# ps, RNA-binding protein Pasilla, Drosophila melanogaster

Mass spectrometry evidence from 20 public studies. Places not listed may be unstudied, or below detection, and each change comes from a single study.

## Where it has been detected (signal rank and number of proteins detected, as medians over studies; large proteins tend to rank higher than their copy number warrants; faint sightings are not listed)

head  rank 610 of 4600 (4 studies, 130 to 930)
larva  rank 1200 of 5100 (2 studies, 720 to 1700)
S2R+ cells  rank 1100 of 4200 (1 study)
S2 cells  rank 680 of 1400 (1 study)
S2 cells (Drosophila melanogaster with Cricket paralysis virus)  rank 680 of 1400 (1 study)
midgut  rank 860 of 1900 (2 studies, 660 to 1100)
whole body  rank 1200 of 3100 (3 studies, 1100 to 1900)
female reproductive tract  rank 890 of 1700 (1 study)
prepupa  rank 1800 of 6900 (1 study)
testis  rank 1700 of 5700 (1 study)
flight muscle  rank 1400 of 2200 (1 study)

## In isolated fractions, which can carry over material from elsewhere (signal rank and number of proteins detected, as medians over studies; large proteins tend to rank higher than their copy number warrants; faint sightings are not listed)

brain, mitochondria  rank 210 of 2000 (1 study)
L2-4 cells, soluble nuclear extract  rank 580 of 3800 (1 study)
L2-4 cells, chromatin  rank 660 of 3400 (1 study)
L2-4 cells, cytoplasm  rank 680 of 3300 (1 study)
L2-4 cells, membranes  rank 780 of 3900 (1 study)

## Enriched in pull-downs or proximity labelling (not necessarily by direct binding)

NeutrAvidin pull-downs of biotinylated proteins from fat body of Drosophila melanogaster larvae 6 h after wing imaginal disc ablation | cytosolic V5-TurboID vs lacZ without TurboID | 13× (n=3)
NeutrAvidin pull-downs of biotinylated proteins from fat body of Drosophila melanogaster larvae 0 h after wing imaginal disc ablation | cytosolic V5-TurboID vs lacZ without TurboID | 26× (n=3)
NeutrAvidin pull-downs of biotinylated proteins from fat body of non-ablated Drosophila melanogaster larvae, sampled at the 0 h time point | cytosolic V5-TurboID vs lacZ without TurboID | 610× (n=3)
DNA pull-downs of in vitro assembled chromatin from Drosophila melanogaster embryo extract incubated with adult head nuclear extract | meta-loop anchor L34_A39 DNA vs control DNA pull-down | 2× (n=3)

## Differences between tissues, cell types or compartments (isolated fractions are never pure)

Drosophila melanogaster | jump muscle vs flight muscle | 1.4× higher (n=2)